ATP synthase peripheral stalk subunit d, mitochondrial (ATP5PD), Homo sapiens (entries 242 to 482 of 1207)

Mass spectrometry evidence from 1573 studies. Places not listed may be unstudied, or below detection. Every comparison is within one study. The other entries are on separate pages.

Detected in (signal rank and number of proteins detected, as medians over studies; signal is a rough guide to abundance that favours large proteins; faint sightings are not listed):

* HFFF-TERT fibroblasts (Homo sapiens with human cytomegalovirus) [rank 490 of 5800 (1 study)]
* HMC3 cells [rank 580 of 8100 (2 studies, 310 to 840)]
* AML cells [rank 490 of 5800 (4 studies, 160 to 1400)]
* LX-2 cells [rank 550 of 7300 (2 studies, 540 to 560)]
* CHME3 cells [rank 400 of 3800 (1 study)]
* HEL92.1.7 cells [rank 490 of 5800 (1 study)]
* LGG275 astrocytoma cells [rank 470 of 5300 (1 study)]
* Caco-2 cells (Homo sapiens with Severe acute respiratory syndrome coronavirus 2) [rank 460 of 5100 (4 studies, 420 to 940)]
* THP-1 macrophages (Homo sapiens with Vaccinia virus) [rank 550 of 7200 (1 study)]
* OCI-AML2 cells [rank 470 of 5200 (2 studies, 440 to 500)]
* patient-derived glioblastoma cells [rank 410 of 4100 (1 study)]
* THP-1 macrophages [rank 410 of 4000 (10 studies, middle half 280 to 550)]
* kidney [rank 340 of 2700 (10 studies, middle half 180 to 460)]
* MDA-MB-436 cells [rank 260 of 1600 (1 study)]
* LUHMES cells [rank 450 of 4700 (2 studies)]
* H460 cells [rank 450 of 4800 (2 studies, 300 to 610)]
* hTERT RPE-1 cells [rank 560 of 7100 (3 studies, 410 to 830)]
* bone marrow [rank 410 of 3800 (2 studies, 250 to 560)]
* U1 cells (Homo sapiens with Human immunodeficiency virus 1) [rank 530 of 6400 (1 study)]
* HFFF-TERT fibroblasts (Homo sapiens with Human betaherpesvirus 5) [rank 550 of 7000 (2 studies, 290 to 820)]
* lung microvascular endothelial cells [rank 450 of 4600 (1 study)]
* skin organoid epidermis [rank 560 of 7100 (1 study)]
* EOL-1 cells [rank 510 of 5900 (1 study)]
* cancer cell lines [rank 550 of 6900 (2 studies, 480 to 630)]
* HK-2 cells (Homo sapiens with Severe acute respiratory syndrome coronavirus 2) [rank 440 of 4300 (1 study)]
* ileum [rank 400 of 3500 (1 study)]
* SK-N-BE(2)-C cells [rank 460 of 4700 (1 study)]
* KYSE-270 cells [rank 610 of 8300 (1 study)]
* BE(2)-C cells [rank 500 of 5400 (2 studies, 330 to 660)]
* dentate gyrus [rank 470 of 4900 (1 study)]
* stem cell-derived cerebral organoids [rank 500 of 5600 (1 study)]
* umbilical cord blood [rank 320 of 2200 (1 study)]
* PEO1 cells [rank 540 of 6300 (1 study)]
* type 2 skeletal muscle fibers [rank 300 of 1900 (1 study)]
* monocyte-derived macrophages [rank 420 of 3900 (10 studies, middle half 240 to 580)]
* brainstem organoids [rank 370 of 3000 (1 study)]
* HepAD38 cells [rank 450 of 4400 (1 study)]
* liver metastasis [rank 570 of 7000 (1 study)]
* colorectal tumor [rank 440 of 4000 (5 studies, 380 to 810)]
* cerebral organoids [rank 500 of 5400 (9 studies, middle half 250 to 530)]
* CD8+ CAR-T cells [rank 550 of 6400 (1 study)]
* pancreatic duct-like organoids [rank 450 of 4200 (1 study)]
* BJ fibroblasts [rank 340 of 2500 (1 study)]
* Purkinje cells [rank 400 of 3400 (1 study)]
* MOLM-13 cells [rank 480 of 4800 (4 studies, 170 to 560)]
* adrenal gland [rank 550 of 6300 (3 studies, 200 to 720)]
* NT2 cells [rank 540 of 6100 (2 studies, 400 to 680)]
* cartilage chondrocytes [rank 380 of 3100 (1 study)]
* embryonic stem cells [rank 580 of 7100 (6 studies, 260 to 1800)]
* prostate cancer cells [rank 580 of 7100 (3 studies, 320 to 810)]
* skin mast cells [rank 380 of 2900 (1 study)]
* pericytes [rank 560 of 6500 (1 study)]
* iPSC-derived neuronal cells [rank 610 of 7600 (1 study)]
* testicular peritubular cells [rank 350 of 2600 (2 studies, 300 to 410)]
* esophagus [rank 410 of 3400 (5 studies, 300 to 550)]
* tumor-associated macrophages [rank 480 of 4700 (2 studies, 200 to 750)]
* colon [rank 460 of 4300 (9 studies, middle half 390 to 720)]
* skin fibroblasts [rank 450 of 4100 (6 studies, 26 to 1000)]
* SK-N-SH cells (Homo sapiens with Severe acute respiratory syndrome coronavirus 2) [rank 480 of 4600 (1 study)]
* THP-1 cells [rank 470 of 4400 (19 studies, middle half 350 to 720)]
* MOLT-4 cells [rank 530 of 5600 (2 studies, 350 to 700)]
* Mono-Mac-6 cells [rank 550 of 6000 (1 study)]
* PeTa cells [rank 430 of 3700 (1 study)]
* HEK293 cells [rank 520 of 5400 (51 studies, middle half 420 to 760)]
* induced pluripotent stem cells [rank 600 of 7000 (20 studies, middle half 430 to 770)]
* PLB-985 cells [rank 550 of 5900 (1 study)]
* exocrine pancreas [rank 550 of 5800 (2 studies, 510 to 580)]
* neurons [rank 540 of 5800 (1 study)]
* HCT116 cells [rank 510 of 5100 (34 studies, middle half 360 to 670)]
* inner foreskin [rank 170 of 580 (1 study)]
* MD55A3 cells [rank 640 of 7700 (1 study)]
* THP-1 cells (Homo sapiens with Semliki Forest virus) [rank 510 of 4900 (1 study)]
* bone marrow leukemic blasts [rank 340 of 2200 (1 study)]
* vertebra [rank 550 of 5700 (1 study)]
* CD4+ CAR-T cells [rank 520 of 5100 (1 study)]
* prostate cancer organoids [rank 620 of 7100 (1 study)]
* coronary artery endothelial cells [rank 460 of 3900 (4 studies, 430 to 890)]
* ARPE-19 cells [rank 590 of 6600 (2 studies, 570 to 620)]
* hepatic stellate cells [rank 590 of 6400 (1 study)]
* buccal epithelial cells [rank 160 of 440 (1 study)]
* OKF6/TERT1 cells [rank 470 of 4100 (1 study)]
* OPM-2 cells [rank 660 of 8100 (1 study)]
* U-937 cells [rank 520 of 4900 (7 studies, 220 to 1300)]
* blood outgrowth endothelial cells [rank 680 of 8300 (1 study)]
* MCF10A cells [rank 500 of 4500 (10 studies, middle half 380 to 710)]
* intestinal epithelial cell monolayers [rank 550 of 5500 (1 study)]
* WM239A cells [rank 630 of 7200 (1 study)]
* intestine [rank 360 of 2400 (2 studies, 330 to 390)]
* epidermis of skin equivalent [rank 450 of 3700 (1 study)]
* AC16 cells (Homo sapiens with Severe acute respiratory syndrome coronavirus 2) [rank 490 of 4400 (1 study)]
* RS4;11 cells [rank 570 of 5800 (1 study)]
* lung adenocarcinoma cells [rank 640 of 7100 (2 studies, 460 to 810)]
* IGROV1 cells [rank 540 of 5200 (1 study)]
* MEL202 R625G-DEG cells [rank 670 of 7900 (1 study)]
* MCF7 cells [rank 490 of 4200 (34 studies, middle half 360 to 780)]
* 451Lu cells [rank 480 of 4000 (1 study)]
* H1299 cells [rank 650 of 7300 (3 studies, 380 to 1300)]
* Huh-7 Lunet cells [rank 400 of 2700 (1 study)]
* D283 Med cells [rank 740 of 9600 (1 study)]
* HCC1937 cells [rank 490 of 4100 (1 study)]
* SUP-T1 cells [rank 400 of 2700 (2 studies, 320 to 480)]
* skeletal muscle organoids [rank 230 of 920 (1 study)]
* terminal ileum [rank 300 of 1500 (1 study)]
* A549 cells (Homo sapiens with Influenza A virus) [rank 640 of 7100 (4 studies, 370 to 750)]
* iPSC-derived endothelial cells [rank 630 of 6700 (1 study)]
* pelvis [rank 570 of 5400 (1 study)]
* neural progenitor cells [rank 580 of 5700 (5 studies, 330 to 810)]
* PSN1 cells [rank 730 of 8900 (1 study)]
* high-grade glioma [rank 450 of 3500 (2 studies, 200 to 700)]
* HD-MB03 cells [rank 510 of 4300 (2 studies, 400 to 610)]
* subcutaneous adipose tissue [rank 430 of 3100 (4 studies, 290 to 660)]
* pancreatic ductal adenocarcinoma xenograft (Homo sapiens with Mus musculus) [rank 410 of 2800 (1 study)]
* LPS141 cells [rank 630 of 6600 (1 study)]
* gingival fibroblasts (Homo sapiens with Human alphaherpesvirus 1) [rank 560 of 5200 (1 study)]
* Jurkat cells [rank 580 of 5600 (19 studies, middle half 530 to 830)]
* 1BR3-hTERT cells [rank 670 of 7400 (1 study)]
* paraganglioma [rank 460 of 3500 (1 study)]
* MM6 cells [rank 600 of 5900 (1 study)]
* outer foreskin [rank 190 of 600 (1 study)]
* mitral valve [rank 340 of 1900 (2 studies, 210 to 460)]
* MelJuSo cells [rank 550 of 5000 (2 studies, 280 to 830)]
* meningioma [rank 260 of 1100 (3 studies, 240 to 580)]
* C1R cells [rank 370 of 2200 (1 study)]
* HAP1 cells [rank 660 of 7000 (12 studies, middle half 430 to 990)]
* gingival epithelial cells [rank 270 of 1100 (1 study)]
* bone marrow mesenchymal stem cells [rank 500 of 4000 (3 studies, 50 to 3000)]
* SW48 cells [rank 460 of 3400 (1 study)]
* pancreatic cancer cell lines [rank 470 of 3500 (1 study)]
* proximal colon [rank 310 of 1600 (1 study)]
* H1688 cells [rank 370 of 2200 (1 study)]
* THP-1 cells (Homo sapiens with Mycobacterium marinum) [rank 440 of 3100 (1 study)]
* skeletal muscle myotubes [rank 460 of 3400 (2 studies, 230 to 700)]
* fibroblasts [rank 600 of 5700 (6 studies, 300 to 1700)]
* sonicate fluid [rank 420 of 2700 (1 study)]
* HUVEC [rank 620 of 6000 (7 studies, 490 to 1200)]
* peripheral blood mononuclear cells [rank 620 of 5900 (5 studies, 260 to 1300)]
* K562 cells [rank 620 of 5900 (24 studies, middle half 430 to 1400)]
* KARPAS-45 cells [rank 470 of 3400 (1 study)]
* DU145 cells [rank 630 of 6200 (2 studies, 630 to 640)]
* IMR-32 cells [rank 460 of 3200 (1 study)]
* Hep3B2.1-7 cells [rank 660 of 6600 (1 study)]
* CCRF-CEM cells [rank 490 of 3600 (1 study)]
* gingiva [rank 310 of 1400 (1 study)]
* colorectal adenoma [rank 590 of 5200 (2 studies, 440 to 730)]
* urothelial cells [rank 710 of 7500 (1 study)]
* HSB-2 cells [rank 470 of 3300 (1 study)]
* adrenal medulla [rank 400 of 2400 (1 study)]
* cervical squamous cell carcinoma cells [rank 660 of 6300 (1 study)]
* HMEC-1 cells [rank 480 of 3300 (1 study)]
* MKN45 cells [rank 410 of 2400 (1 study)]
* NCI-H23 cells [rank 610 of 5400 (2 studies, 150 to 1100)]
* T24 cells [rank 630 of 5700 (3 studies, 470 to 920)]
* HEK293T cells [rank 600 of 5300 (44 studies, middle half 380 to 1000)]
* SH-SY5Y cells [rank 700 of 7100 (15 studies, middle half 400 to 1100)]
* kidney tubular epithelial cells [rank 800 of 9200 (1 study)]
* MCF7-TR cells [rank 300 of 1300 (1 study)]
* blastocyst [rank 630 of 5800 (1 study)]
* synovial membrane [rank 700 of 7000 (1 study)]
* medulloblastoma [rank 740 of 7700 (2 studies, 360 to 1100)]
* urothelial cells (Homo sapiens with BK polyomavirus) [rank 730 of 7500 (1 study)]
* brain microvascular endothelial cells [rank 610 of 5300 (3 studies, 240 to 840)]
* Panc-1 cells [rank 630 of 5600 (8 studies, middle half 570 to 730)]
* bone marrow plasma cells [rank 590 of 4900 (2 studies, 190 to 1000)]
* ovarian clear cell carcinoma cells [rank 660 of 6100 (1 study)]
* pancreatic tumor [rank 600 of 5100 (4 studies, 420 to 700)]
* colorectal cancer organoids [rank 580 of 4600 (4 studies, 480 to 1100)]
* Caco-2 cells [rank 570 of 4500 (5 studies, 420 to 2400)]
* thyroid [rank 370 of 1900 (3 studies, 220 to 480)]
* conventional CD4+ T cells [rank 460 of 3000 (1 study)]
* 293T cells [rank 620 of 5400 (2 studies, 490 to 760)]
* MFM223 and MDA-MB-231 cells [rank 710 of 6900 (1 study)]
* MNT-1 cells [rank 650 of 5800 (2 studies, 400 to 890)]
* SK-MEL-28 cells [rank 710 of 7000 (2 studies, 400 to 1000)]
* HBEC3-KT cells [rank 580 of 4600 (1 study)]
* mesangial cells [rank 710 of 6800 (1 study)]
* teratoma [rank 500 of 3400 (1 study)]
* A549 cells (Homo sapiens with Simian adenovirus Y25 with Severe acute respiratory syndrome coronavirus 2) [rank 690 of 6400 (1 study)]
* distal colon [rank 340 of 1600 (1 study)]
* SKM-1 cells [rank 670 of 6000 (1 study)]
* cultured cancer cells [rank 790 of 8300 (1 study)]
* OVCAR-8 cells [rank 670 of 6000 (3 studies, 600 to 860)]
* MIA PaCa-2 cells [rank 620 of 5100 (13 studies, middle half 430 to 700)]
* platelets [rank 480 of 3100 (7 studies, 320 to 1500)]
* CD3+ T cells [rank 480 of 3100 (1 study)]
* double-positive cells [rank 660 of 5800 (1 study)]
* blood platelets [rank 440 of 2600 (4 studies, 380 to 730)]
* LNCaP AI cells [rank 720 of 6700 (1 study)]
* LS180 cells [rank 910 of 11000 (1 study)]
* SEM cells [rank 790 of 8100 (1 study)]
* SK-MEL-147 cells [rank 780 of 8000 (1 study)]
* HUVEC-CS cells [rank 680 of 5900 (1 study)]
* HPB-ALL cells [rank 500 of 3200 (1 study)]
* AC16 cells [rank 710 of 6500 (2 studies, 670 to 750)]
* DAOY cells [rank 680 of 5900 (2 studies, 330 to 1000)]
* PEER cells [rank 510 of 3400 (1 study)]
* KG-1 cells [rank 690 of 6000 (1 study)]
* acute myeloid leukemia cells [rank 580 of 4300 (1 study)]
* enteroids [rank 700 of 6300 (1 study)]
* ovarian tumor [rank 760 of 7300 (3 studies, 560 to 770)]
* colon submucosa/wall [rank 490 of 3000 (1 study)]
* H4 cells [rank 640 of 5100 (1 study)]
* EA.hy926 cells [rank 800 of 7900 (2 studies, 790 to 800)]
* MKL-1 cells (Homo sapiens with Merkel cell polyomavirus) [rank 560 of 3900 (1 study)]
* BEAS-2B cells [rank 640 of 5100 (2 studies, 580 to 710)]
* SCC-25 cells [rank 520 of 3300 (1 study)]
* SaOS-2 cells [rank 660 of 5400 (2 studies, 620 to 710)]
* KGN cells [rank 580 of 4100 (3 studies, 380 to 720)]
* HFF-1 cells (Homo sapiens with Human betaherpesvirus 5) [rank 650 of 5100 (1 study)]
* regulatory T cells [rank 500 of 3100 (1 study)]
* NIH:OVCAR-3 cells [rank 640 of 4900 (1 study)]
* honeycomb cyst airway [rank 540 of 3500 (1 study)]
* oral squamous cell carcinoma [rank 620 of 4600 (1 study)]
* H1975 cells [rank 500 of 3000 (1 study)]
* pancreatic islets [rank 620 of 4700 (3 studies, 340 to 680)]
* H441 cells [rank 790 of 7600 (3 studies, 440 to 840)]
* ALL-SIL cells [rank 520 of 3300 (1 study)]
* liver spheroids [rank 560 of 3700 (2 studies, 140 to 970)]
* P12-ICHIKAWA cells [rank 530 of 3300 (1 study)]
* low-density neutrophils [rank 520 of 3200 (1 study)]
* Ewing sarcoma cells [rank 780 of 7300 (1 study)]
* monocytes [rank 500 of 2900 (4 studies, 270 to 1000)]
* iPSC-derived podocytes [rank 540 of 3400 (1 study)]
* BT-20 cells [rank 720 of 6000 (2 studies, 600 to 830)]
* skin [rank 540 of 3400 (11 studies, middle half 450 to 700)]
* intracellular in epithelial cells (Pseudomonas aeruginosa with Homo sapiens) [rank 600 of 4200 (1 study)]
* RMG-1 cells [rank 470 of 2500 (1 study)]
* NCI-H2030 cells [rank 700 of 5600 (2 studies, 320 to 1100)]
* HL-60 cells [rank 630 of 4500 (6 studies, 250 to 2700)]
* white matter [rank 420 of 2000 (6 studies, 170 to 670)]
* 1411H cells [rank 430 of 2100 (1 study)]
* IMR-90 cells [rank 810 of 7500 (1 study)]
* memory T cells [rank 700 of 5500 (1 study)]
* UT-7 cells [rank 720 of 5900 (1 study)]
* U251 cells [rank 690 of 5400 (3 studies, 510 to 890)]
* telencephalic organoids [rank 720 of 5900 (1 study)]
* MDA-MB-415 cells [rank 600 of 4000 (1 study)]
* OCI-Ly1 cells [rank 840 of 7900 (1 study)]
* NALM-6 cells [rank 850 of 8100 (1 study)]
* CD4+ T cells [rank 490 of 2700 (5 studies, 140 to 510)]
* COR-L24 cells [rank 870 of 8500 (1 study)]
* LS1034 cells [rank 840 of 7900 (1 study)]